Caenorhabditis elegans hpo-19, NADH-cytochrome b5 reductase

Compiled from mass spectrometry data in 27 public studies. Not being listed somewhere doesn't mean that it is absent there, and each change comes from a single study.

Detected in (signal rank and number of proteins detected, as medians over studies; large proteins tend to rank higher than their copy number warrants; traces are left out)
• intestine	rank 220 of 2100 (1 study)
• whole body	rank 580 of 5100 (4 studies, 500 to 820)
• young adult	rank 600 of 4900 (3 studies, 500 to 1000)
• whole organism	rank 610 of 4100 (6 studies, 410 to 940)
• whole worm	rank 440 of 1400 (1 study)
• larva	rank 720 of 3300 (1 study)
• whole animal	rank 960 of 4700 (4 studies, 540 to 1600)
• L4 larva	rank 590 of 1700 (1 study)
• adult worm	rank 760 of 2100 (1 study)
• dauer larva	rank 960 of 3100 (1 study)
• gonad	rank 1200 of 2500 (1 study)

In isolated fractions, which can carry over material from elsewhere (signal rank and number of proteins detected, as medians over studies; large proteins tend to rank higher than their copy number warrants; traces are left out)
• whole animal, polysomes	rank 420 of 2900 (1 study)
• whole animal, insoluble fraction	rank 530 of 3900 (1 study)
• whole-animal lysate, soluble fraction	rank 1100 of 4000 (1 study)

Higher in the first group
• added Sip1 vs no added chaperone — insoluble fraction of lysate from non-synchronized hsp-17 deletion Caenorhabditis elegans heated at 37 °C — 13x (n=4)
• vhl-1(ok161) mutant vs wild type — young adult Caenorhabditis elegans worms — 1.5x (n=3)

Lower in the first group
• UV-B (60 mJ/cm2, 6 h) vs mock treatment — whole L1 larvae of Caenorhabditis elegans (wild type N2) — 1.8x (n=5)
• UV-B (60 mJ/cm2, 6 h) vs mock treatment — whole L1 larvae of Caenorhabditis elegans lin-52(n771) mutants — 1.7x (n=5)
• day 6 vs day 0, wild type — insoluble protein aggregates from Caenorhabditis elegans — 2x (n=3)
• added Sip1 vs no added chaperone — soluble fraction of lysate from non-synchronized hsp-17 deletion Caenorhabditis elegans heated at 37 °C — 1.9x (n=4)
• day 5 vs day 1 of adulthood, wild type — whole adult C. elegans worms — 1.9x (n=4)
• day 15 vs day 1 of adulthood, wild type — whole adult C. elegans worms — 2.8x (n=4)
• adult day 12 vs adult day 2, both control RNAi — whole adult Caenorhabditis elegans worms fed E. coli HT115 — 1.6x (n=5)
• 200 µg/mL silica nanoparticles vs water mock control — whole 4-day-old adult Caenorhabditis elegans EG1285 unc-47p::GFP GABAergic reporter worms — 1.6x (n=6)

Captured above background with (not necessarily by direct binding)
• TurboID::NPP-14 pull-down vs TurboID::PIE-1 3'UTR control — TurboID proximity-labelling pull-downs from adult Caenorhabditis elegans — 3x (n=3)
• SUTU-7::TurboID pull-down vs rab-3 promoter TurboID control pull-down — streptavidin pull-downs from whole-worm lysates of Caenorhabditis elegans — 20x (n=3)

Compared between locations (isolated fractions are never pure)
• gonad vs intestine, single-worm tissue — Caenorhabditis elegans — 18x lower (n=6)
• gonad vs intestine, tissue pooled from five worms — Caenorhabditis elegans — 26x lower (n=4)
• gonad vs intestine — Caenorhabditis elegans — 38x lower (n=3)